## Negative-ion metabolites in rat plasma before oxycodone exposure

Plasma was drawn from heterogeneous stock rats under anesthesia at catheter surgery, before they learned to self-administer oxycodone intravenously. This panel is the reverse-phase, negative-electrospray portion of an untargeted metabolomics platform. It favors acidic compounds such as fatty acids, bile acids, organic acids and sulfated or glucuronidated conjugates.

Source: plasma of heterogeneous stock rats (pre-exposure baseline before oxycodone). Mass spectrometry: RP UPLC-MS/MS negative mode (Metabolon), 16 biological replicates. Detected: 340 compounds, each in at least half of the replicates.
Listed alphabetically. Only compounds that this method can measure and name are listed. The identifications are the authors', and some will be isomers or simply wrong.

1,5-Anhydroglucitol
1-Methylhistidine
11-Dehydrocorticosterone
12,13-DiHOME
12-HETE
12-HHTrE — detected in 13 of 16
12-Ketolithocholic acid — detected in 13 of 16
13-HODE or 9-HODE
14-HDoHE or 17-HDoHE
16-Hydroxypalmitic acid
18-Methylnonadecanoic acid
2'-Deoxyuridine
2'-O-Methylcytidine
2'-O-Methyluridine
2,3-Dihydroxy-2-methylbutyric acid — detected in 10 of 16
2,3-Dihydroxy-5-methylthio-4-pentenoic acid (tentative)
2,6-Dihydroxybenzoic acid
2-Acetamidophenol sulfate
2-Aminophenol sulfate
2-Butenoylglycine — detected in 8 of 16
2-Hydroxy-3-methylvaleric acid
2-Hydroxyarachidic acid (tentative)
2-Hydroxybehenic acid
2-Hydroxydecanoic acid — detected in 15 of 16
2-Hydroxyisocaproic acid
2-Hydroxypalmitic acid
2-Hydroxysebacic acid — detected in 15 of 16
2-Hydroxystearic acid
2-Methylcitric acid or Homocitric acid — detected in 13 of 16
2-Naphthol sulfate — detected in 14 of 16
3-(3-Amino-3-carboxypropyl)uridine (tentative) — detected in 15 of 16
3-(3-Hydroxyphenyl)propionic acid — detected in 12 of 16
3-(3-Hydroxyphenyl)propionic acid sulfate
3-(4-Hydroxyphenyl)lactic acid
3-Dehydrocholic acid — detected in 12 of 16
3-Dehydrodeoxycholic acid
3-Hydroxy-2-ethylpropionic acid
3-Hydroxy-2-methylpyridine sulfate
3-Hydroxycinnamic acid sulfate
3-Hydroxydecanoic acid
3-Hydroxydodecanoic acid
3-Hydroxyhexanoic acid
3-Hydroxyhippuric acid — detected in 10 of 16
3-Hydroxyindolin-2-one sulfate
3-Hydroxyisovaleric acid
3-Hydroxyoctanoic acid
3-Hydroxyoleic acid (tentative)
3-Hydroxypropylmercapturic acid — detected in 15 of 16
3-Hydroxypyridine sulfate
3-Hydroxysebacic acid
3-Hydroxystearic acid
3-Hydroxytetradecanoic acid
3-Indoleglyoxylic acid
3-Methyl-2-oxobutanoic acid
3-Methyl-2-oxopentanoic acid
3-Methylhistidine
3-Phenylpropanoic acid
3beta,7alpha-Dihydroxy-5-cholestenoic acid
3beta-Hydroxy-5-cholestenoic acid — detected in 15 of 16
4-Acetamidobenzoic acid
4-Acetylphenol sulfate
4-Allylcatechol sulfate — detected in 15 of 16
4-Allylphenol sulfate
4-Ethylcatechol sulfate
4-Ethylphenol glucuronide — detected in 14 of 16
4-Ethylphenyl sulfate
4-Hydroxycinnamic acid sulfate
4-Hydroxycoumarin
4-Hydroxyhippuric acid
4-Hydroxyphenylacetic acid — detected in 11 of 16
4-Hydroxyphenylacetylglycine — detected in 12 of 16
4-Hydroxyphenylpyruvic acid
4-Methyl-2-oxopentanoic acid
4-Methylcatechol sulfate
4-Pyridoxic acid
4-Vinylphenol sulfate
5,6-Dihydrouridine
5-Hydroxyindoleacetic acid — detected in 13 of 16
5-Methyluridine
6-Bromotryptophan
6-Hydroxyindole sulfate
6-Oxolithocholic acid — detected in 15 of 16
6-Oxopiperidine-2-carboxylic acid — detected in 14 of 16
6beta-Hydroxylithocholic acid
7-Hydroxyindole sulfate — detected in 12 of 16
7-Ketodeoxycholic acid
7alpha-Hydroxy-3-oxo-4-cholestenoic acid
9,10-DiHOME
Aconitic acid
ADP-ribose — detected in 15 of 16
alpha-CEHC
alpha-CEHC glucuronide (tentative)
alpha-CEHC sulfate — detected in 13 of 16
Arachidonic acid
Azelaic acid
Benzoic acid
beta-Citrylglutamic acid — detected in 13 of 16
beta-Muricholic acid
Biopterin
Butyric acid or Isobutyric acid
Butyrylglycine
C-Glycosyltryptophan
cAMP
Catechol glucuronide
Catechol sulfate
cGMP — detected in 11 of 16
Chenodeoxycholic acid — detected in 13 of 16
Chenodeoxycholic acid sulfate — detected in 10 of 16
Cholic acid
Cinnamic acid
Cinnamoylglycine
cis-3,4-Methyleneheptanoic acid — detected in 14 of 16
cis-3,4-Methyleneheptanoylglycine
Citric acid
CMPF
Corticosterone
Daidzein — detected in 15 of 16
Daidzein 7-O-glucuronide
Daidzein sulfate
Decadienedioic acid (tentative) — detected in 11 of 16
Deoxycholic acid — detected in 13 of 16
DHA
Dihydroferulic acid sulfate — detected in 12 of 16
Dihydrouracil — detected in 10 of 16
Docosanedioic acid
Dodecanedioic acid
Eicosanedioic acid
Enterolactone sulfate
EPA
Equol glucuronide
Equol sulfate
Ethyl alpha-glucopyranoside — detected in 14 of 16
Ethyl beta-glucopyranoside — detected in 14 of 16
FA 10:0
FA 10:1 — detected in 12 of 16
FA 10:1 (tentative)
FA 11:1 — detected in 15 of 16
FA 12:0
FA 12:1
FA 12:1 (tentative) — detected in 9 of 16
FA 12:1;DC (tentative)
FA 12:2 (tentative)
FA 14:1
FA 14:2 (tentative)
FA 15:0 — detected in 14 of 16
FA 16:1;DC (tentative)
FA 16:2
FA 16:3
FA 17:0
FA 17:1
FA 18:3
FA 19:0
FA 19:1
FA 20:0
FA 20:1
FA 20:1;DC (tentative) — detected in 15 of 16
FA 20:2
FA 20:3
FA 22:1
FA 22:2
FA 22:3 — detected in 12 of 16
FA 22:3 (tentative) — detected in 10 of 16
FA 22:4
FA 22:5
FA 24:6
FA 6:0
FA 7:0 — detected in 14 of 16
FA 8:0
FAD
Ferulic acid 4-sulfate
FMN
gamma-CEHC sulfate
gamma-Glutamylphenylalanine
gamma-Glutamyltyrosine
Genistein — detected in 13 of 16
Genistein glucuronide (tentative) — detected in 15 of 16
Genistein sulfate (tentative) — detected in 9 of 16
Glycerol
Glycitein glucuronide (tentative) — detected in 13 of 16
Glycochenodeoxycholic acid
Glycocholic acid
Glycohyodeoxycholic acid — detected in 15 of 16
Glycomuricholic acid (tentative) — detected in 13 of 16
Guaiacol sulfate
Guanosine
Hexadecanedioic acid
Hexanoylglycine — detected in 14 of 16
Hexanoyltaurine — detected in 10 of 16
Hippuric acid
Histidine
Hydroquinone sulfate
Hyocholic acid — detected in 14 of 16
Hyodeoxycholic acid
Indole-3-carboxaldehyde — detected in 13 of 16
Indole-3-carboxylic acid — detected in 11 of 16
Indoleacetic acid
Indoleacetylglycine
Indoleacrylic acid
Indolelactic acid
Indoxyl glucuronide — detected in 10 of 16
Indoxyl sulfate
Inosine
Isocaproic acid — detected in 15 of 16
Isohyodeoxycholic acid — detected in 15 of 16
Isovaleric acid
Isovalerylglycine
Kynurenic acid
Linoleic acid
Linoleoyl ethanolamide
Lithocholic acid — detected in 15 of 16
LPA 16:0
LPA 18:2 (tentative)
LPA 20:4
LPC 16:0 (tentative)
LPC 16:1 (tentative) — detected in 15 of 16
LPC P-16:0 (tentative)
LPE 17:0 (tentative)
LPE 18:0 (tentative)
LPE 20:3 (tentative) — detected in 13 of 16
LPE 20:5 (tentative)
LPE 22:6 (tentative)
LPE O-16:0 (tentative)
LPE P-18:1 (tentative) — detected in 12 of 16
LPG 16:0 (tentative)
LPG 18:1 (tentative)
LPG 18:2 (tentative)
LPI 16:0
LPI 18:0
LPI 18:0 (tentative)
LPI 18:1
LPI 18:2 (tentative)
LPI 20:4 (tentative)
LPS 18:0 (tentative) — detected in 14 of 16
LPS 18:1 — detected in 15 of 16
Malic acid
Maltol sulfate — detected in 12 of 16
Mead acid — detected in 14 of 16
Methyl 4-hydroxybenzoate sulfate — detected in 10 of 16
Methyl glucopyranoside — detected in 12 of 16
MG 18:1 — detected in 15 of 16
MG 18:2
MG 20:4 — detected in 11 of 16
MG 22:6 — detected in 8 of 16
Myristic acid
N-Acetyl-2-aminooctanoic acid (tentative)
N-Acetylcitrulline
N-Acetylhistamine — detected in 15 of 16
N-Acetylisoleucine
N-Acetylkynurenine
N-Acetylleucine
N-Acetylmethionine
N-Acetylphenylalanine
N-Acetylpyrraline
N-Acetyltaurine
N-Acetylthreonine
N-Acetyltryptophan
N-Acetyltyrosine
N-Acetylvaline — detected in 15 of 16
N-delta-Acetylornithine
N-Formylkynurenine
N-Formylmethionine
N-Lactoyl leucine
N-Lactoylphenylalanine
N-Lactoylvaline
N-Linoleoyltaurine (tentative)
N-Oleoyltaurine
N-Palmitoylglycine
N-Palmitoyltaurine — detected in 15 of 16
N-Stearoyltaurine
N1-Methyl-2-pyridone-5-carboxamide
N2,N5-Diacetylornithine
N2,N6-Diacetyllysine
N6-Acetyllysine
N6-Carbamoylthreonyladenosine
N6-Succinyladenosine
Nonadecanedioic acid
Nonadecanoic acid
Nonanoic acid
o-Cresol sulfate — detected in 11 of 16
Octadecadienedioic acid (tentative)
Octadecanedioic acid
Octadecenedioic acid
Oleamide
Oleic acid or Vaccenic acid
Oleoyl ethanolamide
Oxalic acid
p-Cresol glucuronide (tentative)
p-Cresol sulfate
Palmitic acid
Palmitoleic acid
Palmitoyl ethanolamide
Pantothenic acid
Pentadecanoic acid
Phenol glucuronide
Phenol sulfate
Phenylacetylglutamine — detected in 14 of 16
Phenyllactic acid
Phenylpropionylglycine — detected in 15 of 16
Propionylglycine — detected in 14 of 16
Pseudouridine
Pyridoxal
Pyroglutamic acid
Pyrraline — detected in 15 of 16
Pyruvic acid
Riboflavin
S-Adenosylhomocysteine — detected in 15 of 16
S-Methylcysteine
S-Methylglutathione — detected in 14 of 16
Salicyluric acid
Sebacic acid
Stearic acid
Stearidonic acid
Suberic acid — detected in 14 of 16
Sulfate (tentative)
Tartronic acid — detected in 13 of 16
Tauro-alpha-muricholic acid — detected in 9 of 16
Taurochenodeoxycholic acid
Taurocholenate sulfate (tentative) — detected in 14 of 16
Taurocholic acid
Taurodeoxycholic acid — detected in 11 of 16
Taurodeoxycholic acid 3-sulfate — detected in 12 of 16
Taurohyodeoxycholic acid
Taurolithocholic acid 3-sulfate — detected in 9 of 16
Tauromuricholic acid — detected in 11 of 16
Tauroursodeoxycholic acid
Tauroursodeoxycholic acid sulfate
Tetradecadienedioic acid (tentative) — detected in 10 of 16
Tetradecanedioic acid
Thymidine
Thymine
Thyroxine
Tyrosine O-sulfate
Undecanedioic acid
Uric acid
Uridine
Ursocholic acid
Ursodeoxycholic acid — detected in 10 of 16
Valeric acid — detected in 10 of 16
Vanillactic acid
Xanthosine

Bile acids include the muricholic and hyocholic species typical of rodents, many of them taurine-conjugated. Soy isoflavones such as daidzein, genistein and equol, and microbial phenol and indole sulfates, point to chow and gut microbes as sources. Free fatty acids, dicarboxylic acids and N-acyl taurines and ethanolamides round out the lipid-derived part of the list.